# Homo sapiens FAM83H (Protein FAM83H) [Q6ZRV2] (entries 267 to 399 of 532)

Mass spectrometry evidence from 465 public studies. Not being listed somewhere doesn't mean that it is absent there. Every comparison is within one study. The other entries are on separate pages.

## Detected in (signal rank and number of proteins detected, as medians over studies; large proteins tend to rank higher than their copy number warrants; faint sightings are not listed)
COR-L24 cells — #4800 of 8500 (1 study)
H460 cells — #4400 of 6500 (1 study)
BLM cells — #4800 of 7700 (1 study)
A375 cells — #5100 of 9000 (1 study)
iPSC-derived cardiomyocytes — #5000 of 8600 (2 studies, 4200 to 5900)
tumor — #4300 of 6200 (1 study)
HFFF2 cells (Homo sapiens with Human betaherpesvirus 5) — #4500 of 6800 (1 study)
1321N1 cells — #5700 of 11000 (1 study)
placenta barrier model — #4700 of 7000 (1 study)
retinal pigment epithelium — #4800 of 7100 (1 study)
QBI-293 cells — #4800 of 7000 (1 study)
hESC-derived organoids — #4900 of 7200 (1 study)
liver — #4900 of 7000 (3 studies, 3200 to 5300)
ARPE-19 cells — #5400 of 8300 (1 study)
GAMG cells — #5100 of 7400 (1 study)
HAP1 cells — #5600 of 8100 (4 studies, 5000 to 6000)
embryoid bodies — #6300 of 9500 (1 study)

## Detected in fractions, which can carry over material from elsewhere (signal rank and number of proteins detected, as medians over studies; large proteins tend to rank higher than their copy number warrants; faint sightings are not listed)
PNT2 cells, membranes — #79 of 3000 (1 study)
NCI-H358 tumoroids, extracellular matrix extract — #81 of 2500 (1 study)
DOK cells, migrasomes — #89 of 2300 (1 study)
keratinocytes, integrin adhesion complexes — #74 of 1500 (1 study)
SK-BR-3 cells, membranes — #170 of 2500 (1 study)
NCI-H358 cells in decellularized lung scaffold, extracellular matrix extract (Homo sapiens with Rattus norvegicus) — #360 of 3000 (1 study)
skin, soluble ECM extract — #180 of 700 (1 study)
MCF-12F cells, mitochondria — #400 of 2100 (1 study)
virions (Zaire ebolavirus with Homo sapiens) — #750 of 3300 (1 study)
colorectal cancer organoids, culture medium — #900 of 3700 (1 study)

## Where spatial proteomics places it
nucleus (UniProt gives cytoplasm and cytoskeleton) — U2OS cells
mitochondrion (UniProt gives cytoplasm and cytoskeleton) — NCI-H1568 cells
centrosome — HEK293 cells
cytosol — HEK293 cells

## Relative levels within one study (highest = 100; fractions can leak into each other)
upper aerodigestive tract cancer cell lines 100, esophagus cancer cell lines 66, breast cancer cell lines 57, pancreas cancer cell lines 53, down to central nervous system cancer cell lines 10
HCC1937 cells 100, SK-BR-3 cells 84, HCC70 cells 76, MCF7 cells 62, down to BT-549 cells 36
HCC1419 cells 100, MCF7 cells 95, HCC1143 cells 89, T47D cells 75, down to CAL-51 cells 44
HCC1937 cells 100, MDA-MB-453 cells 49, MDA-MB-468 cells 48, HCC1599 cells 44, down to MDA-MB-231 cells 31
SCC61 cells 100, SQ20B cells 3, JSQ-3 cells 3
hepatocytes 100, hepatic stellate cells 6, liver sinusoidal endothelial cells 3
RKO cells 100, HT-29 cells 61, induced pluripotent stem cells 24
OCI-AML3 cells 100, MM6 cells 13, Mono-Mac-6 cells 5, MV4-11 cells 4, down to MOLM-13 cells 3
SU.86.86 cells 100, KYSE-270 cells 60, TT cells 13, COR-L24 cells 4
PNT2 cells membranes 100, SK-BR-3 cells membranes 60, Caco-2 cells membranes 5
CAL-33 cells 100, HEK293T cells 4, SK-N-AS cells 3, Jurkat cells 2
HCT116 cells 100, U2OS cells 37, RPE1 cells 30, HEK293T cells 26
SNU-182 cells 100, HuH-6 cells 94, HuH-1 cells 87, PLC/PRF/5 cells 79, down to HLE cells 3
MCF7 cells 100, A431 cells 29, NCI-H2030 cells 29, NCI-H1975 cells 14, down to K562 cells 4
Panc 10.05 cells 100, HPAC cells 74, AsPC-1 cells 36, SW1990 cells 29, down to MIA PaCa-2 cells 17
MCF7 cells 100, RKO cells 41, A549 cells 14, K562 cells 9, down to GAMG cells 2
SNU-182 cells 100, PH5CM-LTb1 cells 96, Huh-6 cells 95, HuH-1 cells 87, down to HLE cells 3
IGROV1 cells 100, CaOV3 cells 72, NIH:OVCAR-3 cells 61, KURAMOCHI cells 52, down to OVSAHO cells 41
MCF-12F cells mitochondria 100, T47D cells mitochondria 21, MDA-MB-231 cells mitochondria 21
MCF10A cells 100, BT-549 cells 12, MDA-MB-231 cells 2

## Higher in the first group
NS1 G184R vs NS1 G184 virus (dsRNA-binding mutant, F103/M106 background) [human A549 cells]: 2-fold (n=6)
triple-negative breast tumor vs matched adjacent non-tumor tissue [surgically resected breast tissue from patients with triple-negative breast cancer]: 1.7-fold (n=9)
embryoid body differentiation vs undifferentiated stem cells [embryoid bodies differentiated from human HS980 embryonic stem cells vs human HS980 embryonic stem cells]: 1.4-fold (n=3)
neoplastic parenchyma vs histologically healthy acinar parenchyma [microdissected parenchymal regions of pancreas from pancreatic ductal adenocarcinoma patients]: 2.5-fold (n=9)
BRG1 knockout after 8 months vs early time point [human HCT116 colorectal cancer cells]: 1.3-fold (n=2)
miR-195-5p mimic vs negative control mimic [human HCT116 colorectal cancer cells]: 1.8-fold (n=3)
40 µM berberine vs DMSO control [human HCT116 colon cancer cells]: 2.4-fold (n=3, technical repeats)
COX6B1 knockout vs wild type [human HEK293 cells]: 1.7-fold (n=3)
ATP5F1B knockout vs wild type [human HEK293 cells]: 1.5-fold (n=3)
chronic heat stress 39 °C for 4 days vs 37 °C, wild type [human HEK293T cells]: 1.6-fold (n=3)
chronic heat stress 39 °C for 4 days vs 37 °C, Hsp90α knockout [human HEK293T cells]: 1.8-fold (n=3)
induced hepatocytes vs iPSCs, both control [induced hepatocytes differentiated from human iPSCs in culture vs human induced pluripotent stem cells]: 1.7-fold (n=5)
day 17 of differentiation vs day 0 [human induced pluripotent stem cells differentiated into keratinocytes in culture]: 5.3-fold (n=5)
day 10 of neuronal differentiation vs undifferentiated iPSCs [human KOLF2.1J iPSCs differentiated into neurons in culture]: 1.9-fold (n=5)
day 14 of neuronal differentiation vs undifferentiated iPSCs [human KOLF2.1J iPSCs differentiated into neurons in culture]: 1.8-fold (n=5)
day 21 of neuronal differentiation vs undifferentiated iPSCs [human KOLF2.1J iPSCs differentiated into neurons in culture]: 2.6-fold (n=5)
day 28 of neuronal differentiation vs undifferentiated iPSCs [human KOLF2.1J iPSCs differentiated into neurons in culture]: 3.6-fold (n=5)
day 7 of differentiation vs day 0 iPSCs [human Ff-I01 iPSCs differentiated into hepatocyte-like cells in 2D culture]: 1.5-fold (n=3)
day 13 of differentiation vs day 0 iPSCs [human Ff-I01 iPSCs differentiated into hepatocyte-like cells in 2D culture]: 1.5-fold (n=3)
day 17 of differentiation vs day 0 iPSCs [human Ff-I01 iPSCs differentiated into hepatocyte-like cells in 2D culture]: 2.2-fold (n=2)
day 21 of differentiation vs day 0 iPSCs [human Ff-I01 iPSCs differentiated into hepatocyte-like cells in 2D culture]: 2.4-fold (n=3)
hepatocellular carcinoma tumor vs adjacent non-tumorous liver [immune cell-depleted cell pellets (tumor, hepatocyte and stromal cells) from liver tissue of patients with hepatocellular carcinoma]: 2.6-fold (n=29)
10 nM R1881 vs ethanol vehicle [human LNCaP cells grown in charcoal-stripped serum medium]: 1.7-fold (n=3)
squamous cell carcinoma vs adenocarcinoma [early-stage non-small cell lung cancer tumours]: 1.5-fold (n=32)
squamous cell carcinoma vs adenocarcinoma [primary non-small cell lung tumours from patients]: 3.3-fold (n=24)
FGF2 (24 h) vs control [human MCF-7 breast cancer cells]: 1.6-fold (n=3)
FGF4 (24 h) vs control [human MCF-7 breast cancer cells]: 1.7-fold (n=3)
DOT1L inhibitor plus EZH2 inhibitor vs DMSO [human OCI-Ly18 diffuse large B cell lymphoma cells]: quantified only in Combination (n=4)
day 59 duct-like organoids vs day 13 pancreatic progenitors [pancreatic cells differentiated in vitro from human embryonic stem cell line HUES8]: 2.1-fold (n=3)
5 uM brequinar (24 h) vs DMSO [human PaTu-8988T pancreatic cancer cells]: 1.3-fold (n=3)
long-term zinc treatment vs untreated [human PC-3 prostate cancer cells]: 2.8-fold (n=3)
ZNF217 knockout vs wild type [human RC-K8 lymphoma cell clones]: 1.4-fold (n=4)
TBXT-inhibiting DARPin D4 vs control DARPin E3_5, both with non-targeting sgRNA [human UM-Chor1 chordoma cells expressing Cas9]: 2.5-fold (n=3)
TBXT-inhibiting DARPin D4 vs control DARPin E3_5, both with IGFBP3 knockout [human UM-Chor1 chordoma cells expressing Cas9]: 2.1-fold (n=3)

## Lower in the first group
22Rv1 prostate cancer cells vs benign RWPE-1 cells, both in MEM [human 22Rv1 prostate cancer cells vs human RWPE-1 benign prostate epithelial cells]: 7.5-fold (n=3)
PR8 virus with NS1 F103/M106 infection vs mock [human A549 cells]: 1.6-fold (n=6)
BT-549 triple-negative breast cancer cells vs non-tumorigenic MCF-10A cells [human BT-549 breast cancer cells vs human MCF-10A breast epithelial cells]: 8.3-fold (n=9)
SARS-CoV-2 infection (24 h) vs mock [human Calu-3 cells]: 1.4-fold (n=3)
17-AAG vs DMSO, in wild-type cells [human cultured cell line]: 2.4-fold (n=3)
17-AAG vs DMSO, in CHIP knockout cells [human cultured cell line]: 2.9-fold (n=3)
Barrett's esophagus vs normal esophagus [esophageal biopsies from humans]: 7.4-fold (n=5)
gefitinib-resistant HCC827/GR vs parental HCC827 [human HCC827 lung adenocarcinoma cells]: 4.8-fold (n=3)
E326K GCase overexpression vs empty vector [human Flp-In T-REx HEK293 cells inducibly expressing V5-FLAG-tagged GCase or empty vector]: 1.7-fold (n=2)
25 µM mitragynine (24 h) vs DMSO vehicle [human HT-29 colorectal adenocarcinoma cells]: quantified only in vehicle control (n=5)
day 7 of neuronal induction vs undifferentiated iPSCs [human iPSC-derived cells carrying doxycycline-inducible NGN2, cultured feeder-free]: quantified only in iPSC (n=3)
day 60 vs day 5 of maturation, wild type [human iPSC-derived cardiomyocytes]: 6.5-fold (n=3)
apical-out suspension culture vs Matrigel culture, both in differentiation medium for 6 days [human jejunal enteroids derived from adult stem cells]: 1.6-fold (n=4)
chronic BRAF-inhibitor resistant vs parental, both DMSO-treated [human K029A melanoma cells]: 8.3-fold (n=3)
hepatocellular carcinoma vs intrahepatic cholangiocarcinoma on normal liver [fresh-frozen tumour tissue from patients with liver or bile duct cancers]: 4.1-fold (n=6)
LNCaP prostate cancer cells vs benign RWPE-1 cells, both in MEM [human LNCaP prostate cancer cells vs human RWPE-1 benign prostate epithelial cells]: 14-fold (n=3)
large cell neuroendocrine carcinoma vs adenocarcinoma [early-stage non-small cell lung cancer tumours]: 1.3-fold (n=10)
TGF-β1 (10 days) vs untreated [human MCF10A cells]: 1.3-fold (n=2)
tamoxifen-resistant (TAMR) vs parental, both serum-starved and unstimulated [human MCF7 breast cancer cells]: 2.5-fold (n=3)
tamoxifen-resistant (TAMR) cells with 4-hydroxytamoxifen vs parental cells in normal medium [human MCF7 breast cancer cells]: 1.7-fold (n=3)
MDA-MB-231 triple-negative breast cancer cells vs non-tumorigenic MCF-10A cells [human MDA-MB-231 breast cancer cells vs human MCF-10A breast epithelial cells]: 66-fold (n=9)
WEHI-092 (10 µM, 24 h) vs DMSO [human MDA-MB-231 breast cancer cells]: 1.5-fold (n=5)
WEHI-092 (24 h) vs DMSO [human MDA-MB-231 breast cancer cells]: 1.5-fold (n=5)
radioresistant OE33R vs parental radiosensitive OE33P [human OE33 oesophageal adenocarcinoma cells]: 1.6-fold (n=4)
PC3 prostate cancer cells vs benign RWPE-1 cells, both in MEM [human PC3 prostate cancer cells vs human RWPE-1 benign prostate epithelial cells]: 4.5-fold (n=3)
SW620 vs SW480 cells [human SW620 colorectal adenocarcinoma cells vs human SW480 colorectal adenocarcinoma cells]: 1.8-fold (n=3)

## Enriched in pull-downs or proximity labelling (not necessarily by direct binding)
3xFLAG-AMBRA1 pull-down vs 3xFLAG alone [anti-FLAG pull-downs from human BT-12 atypical teratoid rhabdoid tumor cells]: quantified only in BT12 AMBRA1 (n=5)
3xFLAG-AMBRA1 pull-down vs 3xFLAG alone, both with pevonedistat [anti-FLAG pull-downs from human BT-12 atypical teratoid rhabdoid tumor cells]: 7.7-fold (n=5)
3xFLAG-AMBRA1 pull-down vs 3xFLAG alone [anti-FLAG pull-downs from human BT-16 atypical teratoid rhabdoid tumor cells]: 8.8-fold (n=5)
3xFLAG-AMBRA1 pull-down vs 3xFLAG alone, both with pevonedistat [anti-FLAG pull-downs from human BT-16 atypical teratoid rhabdoid tumor cells]: 9.6-fold (n=5)
3xFLAG-AMBRA1 pull-down vs 3xFLAG alone [anti-FLAG pull-downs from human CHLA-06 atypical teratoid rhabdoid tumor cells]: 16-fold (n=5)
3xFLAG-AMBRA1 pull-down vs 3xFLAG alone, both with pevonedistat [anti-FLAG pull-downs from human CHLA-06 atypical teratoid rhabdoid tumor cells]: 14-fold (n=5)
3xFLAG-AMBRA1 pull-down vs 3xFLAG alone [anti-FLAG pull-downs from human CHLA-266 atypical teratoid rhabdoid tumor cells]: 7.3-fold (n=5)
3xFLAG-AMBRA1 pull-down vs 3xFLAG alone, both with pevonedistat [anti-FLAG pull-downs from human CHLA-266 atypical teratoid rhabdoid tumor cells]: 9.5-fold (n=5)
wild-type (0 h) CK1α pull-down vs CK1α knockout [anti-CK1α immunoprecipitates from human cultured cells]: 11-fold (n=4)
wild-type (2 h) CK1α pull-down vs CK1α knockout [anti-CK1α immunoprecipitates from human cultured cells]: 12-fold (n=4)
HSP27 immunoprecipitation vs beads-only control [anti-HSP27 immunoprecipitations from human DU145 prostate cancer cells]: quantified only in HSP27 IP (n=3)
SpCas9-Flag pull-down vs negative control pull-down [anti-FLAG pull-downs from human DU145 cells]: quantified only in SpCas9-Flag (n=3)
guanidine-extracted ECM-enriched fraction vs tissue lysis buffer soluble fraction [engineered vascular tissues (fibrin-based 3D hydrogels) from primary human aortic smooth muscle cells, deglycosylated]: 5.4-fold (n=7)
RPN11-biotin pull-down vs untagged wild-type control, not crosslinked [streptavidin pull-downs from human HCT116 cells]: quantified only in RPN11 bait (n=2)
SH-SZT2 pull-down (starved) vs SH-GFP pull-down [anti-Strep pull-downs from human HEK293 Flp-In T-REx cells inducibly expressing SH-tagged bait]: quantified only in SZT2 starved (n=6)
GFP-NRBP1 pull-down vs wild-type cells (no GFP), both treated with 0.5 M sorbitol for 30 min [anti-GFP pull-downs from human HEK293 cells]: 2.6-fold (n=5, technical repeats)
N-terminal BirA-PAX3-FOXO1 proximity labelling vs BirA alone [streptavidin pull-downs of biotinylated proteins from human HEK293T cells]: quantified only in N-BirA PAX3-FOXO1 (n=4)
C-terminal BirA-PAX3-FOXO1 proximity labelling vs BirA alone [streptavidin pull-downs of biotinylated proteins from human HEK293T cells]: quantified only in C-BirA PAX3-FOXO1 (n=4)
GFP-TRIB3 pull-down vs GFP alone [anti-GFP pull-downs from human HEK293T cells transiently expressing GFP-fusion proteins]: quantified only in TRIB3 WT (n=3)
GFP-TRIB3 N-terminal deletion pull-down vs GFP alone [anti-GFP pull-downs from human HEK293T cells transiently expressing GFP-fusion proteins]: quantified only in TRIB3 dN (n=3)
GFP-TRIB3 C-terminal deletion pull-down vs GFP alone [anti-GFP pull-downs from human HEK293T cells transiently expressing GFP-fusion proteins]: quantified only in TRIB3 dC (n=3)
BioID-Myc-EYA4 pull-down vs BioID-Myc alone [streptavidin pull-downs of biotinylated proteins from human HEK293T cells expressing BioID-Myc constructs]: 2.9-fold (n=4)